== 412543 Uncharacterized protein LOC412543 isoform X1, Apis mellifera ==

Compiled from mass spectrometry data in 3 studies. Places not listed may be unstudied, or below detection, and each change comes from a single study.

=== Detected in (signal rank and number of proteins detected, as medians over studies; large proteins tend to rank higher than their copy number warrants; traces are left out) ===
sperm  rank 68 of 3400 (1 study)
whole body  rank 280 of 1700 (1 study)
venom  rank 180 of 450 (1 study)